Usp13 – Ubiquitin carboxyl-terminal hydrolase 13, Mus musculus

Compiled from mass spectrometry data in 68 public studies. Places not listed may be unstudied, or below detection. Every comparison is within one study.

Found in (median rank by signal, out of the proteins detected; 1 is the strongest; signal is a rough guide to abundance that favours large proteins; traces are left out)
* small intestine: rank 400 of 5200 (1 study)
* nucleus pulposus: rank 1400 of 4300 (1 study)
* tibialis anterior muscle: rank 960 of 2000 (1 study)
* right ventricle: rank 1600 of 4900 (1 study)
* cardiac outflow tract: rank 2200 of 6200 (1 study)
* muscle-tendon junction: rank 1700 of 3400 (1 study)
* soleus muscle: rank 2200 of 4900 (4 studies, 1800 to 2700)
* gastrocnemius muscle: rank 2100 of 4100 (3 studies, 1800 to 2200)
* quadriceps muscle: rank 2200 of 4000 (3 studies, 1100 to 2400)
* heart left ventricle: rank 2500 of 5100 (1 study)
* skeletal muscle: rank 2200 of 3800 (9 studies, middle half 1900 to 2500)
* diaphragm: rank 2800 of 6100 (1 study)
* dorsal root ganglion: rank 3300 of 7900 (3 studies, 1600 to 3600)
* heart: rank 2700 of 4700 (12 studies, middle half 2400 to 3300)
* left ventricle: rank 2800 of 4900 (4 studies, 1600 to 3500)
* forearm bone: rank 3200 of 6400 (1 study)
* pelvis: rank 3300 of 6100 (1 study)
* brain: rank 3800 of 7400 (9 studies, middle half 3400 to 4700)
* glomerulus: rank 3500 of 6200 (2 studies, 3200 to 3800)
* liver: rank 3800 of 7200 (2 studies, 1900 to 5800)
* cerebellum: rank 4000 of 6900 (1 study)
* femur: rank 3900 of 6200 (1 study)
* cerebral cortex: rank 4100 of 6800 (3 studies, 4100 to 4700)
* cortical neurons: rank 4700 of 8600 (1 study)
* thalamus: rank 5000 of 8800 (1 study)
* sciatic nerve: rank 4600 of 7000 (3 studies, 1700 to 4900)
* prefrontal cortex: rank 4500 of 6400 (1 study)
* striatum: rank 4500 of 6500 (3 studies, 3500 to 5700)
* glomeruli: rank 5700 of 9700 (1 study)
* hippocampus: rank 5100 of 7700 (3 studies, 4500 to 5300)
* primary neurons: rank 6300 of 9200 (1 study)

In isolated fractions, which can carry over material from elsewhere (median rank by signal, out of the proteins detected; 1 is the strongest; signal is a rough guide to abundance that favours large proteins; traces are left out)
* gastrocnemius muscle, soluble fraction: rank 1100 of 4300 (1 study)
* heart left ventricle, soluble fraction: rank 1600 of 5500 (1 study)

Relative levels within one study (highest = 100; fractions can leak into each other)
* small intestine 100, skeletal muscle 13, heart 10, brain 6, down to large intestine 5
* dorsal root ganglion 100, sciatic nerve 99, dorsal spinal cord 15

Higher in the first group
* transverse aortic constriction (7 days) vs sham surgery (7 days) — heart tissue of adult mice — 1.7× (n=4)
* Alpk3 W1538X mutant (control AAV9) vs wild type — hearts of adult C57BL/6J mice — 2.4× (n=5)

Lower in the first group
* p300/CBP double knockout (day 5) vs wild type — tibialis anterior skeletal muscle of adult mice — 2.5× (n=3)

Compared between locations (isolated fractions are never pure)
* dorsal spinal cord vs dorsal root ganglia — Mus musculus — 6.4× lower (n=6)
* left atrium vs left ventricle — heart tissue of mice — 4.6× lower (n=3)

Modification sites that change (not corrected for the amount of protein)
* K324 ubiquitylation (GlyGly on lysine) (Q5BKP2): MuRF1 overexpression vs empty vector control — tibialis anterior muscle of adult C57BL/6 mice electroporated with plasmid — 2× higher (n=4)
* K638 ubiquitylation (GlyGly on lysine) (Q5BKP2): MuRF1 overexpression vs empty vector control — tibialis anterior muscle of adult C57BL/6 mice electroporated with plasmid — quantified only in MuRF1 overexpression (n=4)